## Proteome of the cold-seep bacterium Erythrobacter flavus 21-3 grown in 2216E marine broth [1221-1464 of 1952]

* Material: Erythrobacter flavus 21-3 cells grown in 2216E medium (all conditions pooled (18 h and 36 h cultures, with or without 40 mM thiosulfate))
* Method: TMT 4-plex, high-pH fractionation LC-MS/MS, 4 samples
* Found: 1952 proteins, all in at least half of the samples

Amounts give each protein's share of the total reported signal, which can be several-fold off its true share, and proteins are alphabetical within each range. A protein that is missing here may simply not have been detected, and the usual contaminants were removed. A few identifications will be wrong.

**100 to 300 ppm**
* ccmA (heme ABC exporter ATP-binding protein CcmA)
* crtY (lycopene cyclase)
* cysD (sulfate adenylyltransferase subunit CysD)
* D0Y83_00020 (NAD-dependent deacylase)
* D0Y83_00065 (Uncharacterized protein)
* D0Y83_00120 (HD family hydrolase)
* D0Y83_00260 (CN hydrolase domain-containing protein)
* D0Y83_00320 (threonine-phosphate decarboxylase)
* D0Y83_00710 (TonB-dependent receptor)
* D0Y83_00800 (alpha/beta hydrolase)
* D0Y83_00815 (ubiquinone biosynthesis protein)
* D0Y83_00855 (efflux RND transporter periplasmic adaptor subunit)
* D0Y83_00860 (efflux RND transporter permease subunit)
* D0Y83_00960 (SPFH/Band 7/PHB domain protein)
* D0Y83_01075 (Uncharacterized protein)
* D0Y83_01240 (cob(I)yrinic acid a,c-diamide adenosyltransferase)
* D0Y83_01505 (MerR family transcriptional regulator)
* D0Y83_01875 (NAD(P)/FAD-dependent oxidoreductase)
* D0Y83_02060 (tryptophan 2,3-dioxygenase)
* D0Y83_02070 (peptide ABC transporter substrate-binding protein)
* D0Y83_02105 (HAD family hydrolase)
* D0Y83_02115 (response regulator)
* D0Y83_02125 (acyl carrier protein)
* D0Y83_02380 (SDR family oxidoreductase)
* D0Y83_02450 (molecular chaperone DnaJ)
* D0Y83_02455 (ATPase)
* D0Y83_02480 (sodium:proton antiporter)
* D0Y83_02535 (N-acetyltransferase)
* D0Y83_02635 (DUF445 domain-containing protein)
* D0Y83_02720 (DUF4189 domain-containing protein)
* D0Y83_02725 (demethoxyubiquinone hydroxylase family protein)
* D0Y83_02790 (glutathione S-transferase family protein)
* D0Y83_02800 (DUF1192 domain-containing protein)
* D0Y83_02895 (threonylcarbamoyl-AMP synthase)
* D0Y83_02955 (FMN-binding glutamate synthase family protein)
* D0Y83_03020 (DUF1491 family protein)
* D0Y83_03325 (alpha/beta hydrolase)
* D0Y83_03380 (nucleotidyltransferase)
* D0Y83_03465 (SAM-dependent DNA methyltransferase)
* D0Y83_03690 (Uncharacterized protein)
* D0Y83_03710 (Uncharacterized protein)
* D0Y83_03720 (ribulose-phosphate 3-epimerase)
* D0Y83_03725 (heparinase)
* D0Y83_03750 (enoyl-CoA hydratase)
* D0Y83_03780 (GntR family transcriptional regulator)
* D0Y83_03815 (ATP-binding cassette domain-containing protein)
* D0Y83_03905 (bifunctional [glutamate--ammonia ligase]-adenylyl-L-tyrosine phosphorylase/[glutamate--ammonia-ligase] adenylyltransferase)
* D0Y83_03955 (aryl-sulfate sulfotransferase)
* D0Y83_03980 (Secreted (Periplasmic)-like protein)
* D0Y83_04005 (uracil-DNA glycosylase)
* D0Y83_04070 (enoyl-CoA hydratase)
* D0Y83_04145 (SPFH domain-containing protein)
* D0Y83_04155 (alpha/beta fold hydrolase)
* D0Y83_04185 (outer membrane lipoprotein carrier protein LolA)
* D0Y83_04200 (RNA pseudouridine synthase)
* D0Y83_04235 (VOC family protein)
* D0Y83_04250 (acyl-CoA thioesterase)
* D0Y83_04275 (YggS family pyridoxal phosphate-dependent enzyme)
* D0Y83_04410 (zinc-finger domain-containing protein)
* D0Y83_04630 (urea carboxylase-associated family protein)
* D0Y83_04730 (HlyD family secretion protein)
* D0Y83_04785 (glutathione synthase)
* D0Y83_04885 (plasmid stabilization protein)
* D0Y83_04915 (SRPBCC family protein)
* D0Y83_05055 (cell division protein)
* D0Y83_05085 (homoserine O-acetyltransferase)
* D0Y83_05150 (dUTP diphosphatase)
* D0Y83_05210 (chorismate synthase)
* D0Y83_05235 (2OG-Fe(II) oxygenase)
* D0Y83_05310 (Small-conductance mechanosensitive channel)
* D0Y83_05450 (energy transducer TonB)
* D0Y83_05475 (ATP-grasp domain-containing protein)
* D0Y83_05545 (HEPN domain-containing protein)
* D0Y83_05765 (Crp/Fnr family transcriptional regulator)
* D0Y83_05860 (5-methyltetrahydrofolate--homocysteine methyltransferase)
* D0Y83_06170 (competence/damage-inducible protein A)
* D0Y83_06225 (chemotaxis protein CheA)
* D0Y83_06480 (aspartate carbamoyltransferase catalytic subunit)
* D0Y83_06610 (amidohydrolase)
* D0Y83_06620 (RluA family pseudouridine synthase)
* D0Y83_06705 (DUF87 domain-containing protein)
* D0Y83_06720 (ABC transporter permease)
* D0Y83_06855 (Tetratricopeptide repeat protein)
* D0Y83_06920 (alpha/beta hydrolase)
* D0Y83_06935 (ribonuclease HI)
* D0Y83_07085 (4a-hydroxytetrahydrobiopterin dehydratase)
* D0Y83_07275 (rhodanese-related sulfurtransferase)
* D0Y83_07335 (TlpA family protein disulfide reductase)
* D0Y83_07405 (PTS sugar transporter subunit IIA)
* D0Y83_07425 (DNA-binding response regulator)
* D0Y83_07525 (PQQ-dependent sugar dehydrogenase)
* D0Y83_07550 (site-specific DNA-methyltransferase)
* D0Y83_07580 (Uncharacterized protein)
* D0Y83_07615 (amino acid racemase)
* D0Y83_07625 (NAD-dependent epimerase/dehydratase family protein)
* D0Y83_07830 (sodium-translocating pyrophosphatase)
* D0Y83_07855 (DUF2332 domain-containing protein)
* D0Y83_07860 (alpha/beta hydrolase)
* D0Y83_07885 (VOC family protein)
* D0Y83_07890 (glutathione S-transferase family protein)
* D0Y83_07895 (VOC family protein)
* D0Y83_07935 (PaaI family thioesterase)
* D0Y83_07955 (DUF3089 domain-containing protein)
* D0Y83_07985 (orotate phosphoribosyltransferase)
* D0Y83_08010 (cytochrome c oxidase assembly protein)
* D0Y83_08045 (MoaD/ThiS family protein)
* D0Y83_08130 (glycosyltransferase family 1 protein)
* D0Y83_08150 (antibiotic biosynthesis monooxygenase)
* D0Y83_08285 (WalW protein)
* D0Y83_08290 (sensor histidine kinase)
* D0Y83_08305 (acyl-CoA thioester hydrolase)
* D0Y83_08450 (ETC complex I subunit)
* D0Y83_08555 (branched-chain amino acid aminotransferase)
* D0Y83_08570 (Crp/Fnr family transcriptional regulator)
* D0Y83_08640 (OmpH family outer membrane protein)
* D0Y83_08715 (MiaB/RimO family radical SAM methylthiotransferase)
* D0Y83_08730 (EVE domain-containing protein)
* D0Y83_08940 (efflux RND transporter periplasmic adaptor subunit)
* D0Y83_09000 (Uncharacterized protein)
* D0Y83_09025 (ATP-binding protein)
* D0Y83_09200 (lactate 2-monooxygenase)
* D0Y83_09225 (NAD(P)/FAD-dependent oxidoreductase)
* D0Y83_09375 (molybdopterin molybdenumtransferase MoeA)
* D0Y83_09380 (acetyl-CoA acetyltransferase)
* D0Y83_09565 (phospholipase)
* D0Y83_09660 (GGDEF domain-containing protein)
* D0Y83_09705 (glycoside hydrolase family 97 protein)
* D0Y83_09715 (alpha-amylase)
* D0Y83_09845 (class A beta-lactamase-related serine hydrolase)
* D0Y83_09855 (tryptophan 7-halogenase)
* D0Y83_09945 (TIGR03013 family PEP-CTERM/XrtA system glycosyltransferase)
* D0Y83_10235 (ABC transporter ATP-binding protein)
* D0Y83_10455 (rod shape-determining protein MreC)
* D0Y83_10475 (MaoC family dehydratase)
* D0Y83_10565 (MerR family DNA-binding transcriptional regulator)
* D0Y83_10590 (PilZ domain-containing protein)
* D0Y83_10645 (OsmC family protein)
* D0Y83_10680 (tyrosine recombinase XerC)
* D0Y83_10760 (CvpA family protein)
* D0Y83_10815 (acyl-CoA thioesterase)
* D0Y83_10840 (lytic murein transglycosylase)
* D0Y83_10860 (DNA polymerase III subunit delta)
* D0Y83_10880 (hypothetical protein)
* D0Y83_10970 (IS3 family transposase)
* D0Y83_11010 (Lipoprotein)
* D0Y83_11085 (CinA family protein)
* D0Y83_11090 (type II toxin-antitoxin system RatA family toxin)
* D0Y83_11135 (Phytoene synthase)
* D0Y83_11165 (mechanosensitive ion channel family protein)
* D0Y83_11260 (carbon-nitrogen hydrolase family protein)
* D0Y83_11455 (NADH-quinone oxidoreductase subunit A)
* D0Y83_11565 (PaaI family thioesterase)
* D0Y83_11575 (pirin family protein)
* D0Y83_11620 (chain-length determining protein)
* D0Y83_11630 (pyridoxal-dependent decarboxylase, exosortase A system-associated)
* D0Y83_11670 (Lipoprotein)
* D0Y83_11685 (4-(cytidine 5-diphospho)-2-C-methyl-D-erythritol kinase)
* D0Y83_11695 (Uracil-DNA glycosylase-like domain-containing protein)
* D0Y83_11765 (class I SAM-dependent methyltransferase)
* D0Y83_11770 (deoxyribodipyrimidine photo-lyase)
* D0Y83_11805 (Tetratricopeptide repeat protein)
* D0Y83_11870 (M20 family peptidase)
* D0Y83_11925 (CinA family protein)
* D0Y83_12050 (LD-carboxypeptidase)
* D0Y83_12125 (alpha/beta fold hydrolase)
* D0Y83_12245
* D0Y83_12250 (F0F1 ATP synthase subunit C)
* D0Y83_12285 (DUF3857 domain-containing protein)
* D0Y83_12340 (rRNA pseudouridine synthase)
* D0Y83_12380 (FAD-binding oxidoreductase)
* D0Y83_12400 (mannose-6-phosphate isomerase)
* D0Y83_12465 (class I SAM-dependent methyltransferase)
* D0Y83_12475 (Glycosyltransferase)
* D0Y83_12500 (sugar transferase)
* D0Y83_12540 (class I SAM-dependent methyltransferase)
* D0Y83_12620 (MOSC domain-containing protein)
* D0Y83_12630 (SDR family oxidoreductase)
* D0Y83_12945 (50S ribosomal protein L22)
* D0Y83_13080 (2-hydroxychromene-2-carboxylate isomerase)
* D0Y83_13220 (glutamate racemase)
* D0Y83_13420 (Fungal lipase-like domain-containing protein)
* D0Y83_13455 (NAD(+) diphosphatase)
* D0Y83_13520 (50S ribosomal protein L32)
* D0Y83_13545 (LexA family transcriptional regulator)
* D0Y83_13625 (transcriptional regulator)
* D0Y83_13645 (siderophore-interacting protein)
* D0Y83_13655 (methylated-DNA--[protein]-cysteine S-methyltransferase)
* D0Y83_13920 (porin family protein)
* D0Y83_13935 (VOC family protein)
* D0Y83_14060 (enoyl-CoA hydratase)
* D0Y83_14090 (phosphoadenylyl-sulfate reductase)
* D0Y83_14100 (nitrite/sulfite reductase)
* D0Y83_14265 (30S ribosomal protein S15)
* D0Y83_14285 (AbgT family transporter)
* D0Y83_14300 (PaaI family thioesterase)
* D0Y83_14515 (type VI secretion protein)
* D0Y83_14705 (sigma-54-dependent Fis family transcriptional regulator)
* D0Y83_15160 (pectate lyase)
* D0Y83_15180 (Ribose-5-phosphate isomerase C-terminal domain-containing protein)
* D0Y83_15195 (PepSY domain-containing protein)
* D0Y83_15265 (cytochrome ubiquinol oxidase subunit I)
* D0Y83_15365 (TolC family protein)
* D0Y83_15370 (efflux RND transporter permease subunit)
* D0Y83_15390 (thioesterase family protein)
* D0Y83_15460 (Crp/Fnr family transcriptional regulator)
* D0Y83_15520 (leucyl/phenylalanyl-tRNA--protein transferase)
* D0Y83_15525 (DUF2155 domain-containing protein)
* dnaA (chromosomal replication initiator protein DnaA)
* erpA (iron-sulfur cluster insertion protein ErpA)
* ftsA (cell division protein FtsA)
* gatC (Asp-tRNA(Asn)/Glu-tRNA(Gln) amidotransferase subunit GatC)
* hisF (imidazole glycerol phosphate synthase subunit HisF)
* hisH (imidazole glycerol phosphate synthase subunit HisH)
* hslV (ATP-dependent protease subunit HslV)
* lepB (signal peptidase I)
* leuC (3-isopropylmalate dehydratase large subunit)
* metC (cystathionine beta-lyase)
* miaA (tRNA (adenosine(37)-N6)-dimethylallyltransferase MiaA)
* mnmA (tRNA 2-thiouridine(34) synthase MnmA)
* moaA (GTP 3,8-cyclase MoaA)
* murF (UDP-N-acetylmuramoyl-tripeptide--D-alanyl-D- alanine ligase)
* murJ (murein biosynthesis integral membrane protein MurJ)
* nhaA (Na+/H+ antiporter NhaA)
* pdxH (pyridoxamine 5-phosphate oxidase)
* petA (ubiquinol-cytochrome c reductase iron-sulfur subunit)
* phbB (acetoacetyl-CoA reductase)
* ppk2 (polyphosphate kinase 2)
* prsK (PEP-CTERM system histidine kinase PrsK)
* pspB (envelope stress response membrane protein PspB)
* purU (formyltetrahydrofolate deformylase)
* rdgB (RdgB/HAM1 family non-canonical purine NTP pyrophosphatase)
* recJ (single-stranded-DNA-specific exonuclease RecJ)
* ribD (bifunctional diaminohydroxyphosphoribosylaminopyrimidine deaminase/5-amino-6-(5-phosphoribosylamino)uracil reductase RibD)
* rimM (16S rRNA processing protein RimM)
* rnc (ribonuclease III)
* rpiB (ribose 5-phosphate isomerase B)
* rpsU (30S ribosomal protein S21)
* rsmA (16S rRNA (adenine(1518)-N(6)/adenine(1519)-N(6))- dimethyltransferase RsmA)
* rsmD (16S rRNA (guanine(966)-N(2))-methyltransferase RsmD)
* secG (preprotein translocase subunit SecG)
* trmB (tRNA (guanosine(46)-N7)-methyltransferase TrmB)
* tsaD (tRNA (adenosine(37)-N6)-threonylcarbamoyltransferase complex transferase subunit TsaD)
* ubiG (bifunctional 2-polyprenyl-6-hydroxyphenol methylase/3-demethylubiquinol 3-O-methyltransferase UbiG)
* zapA (cell division protein ZapA)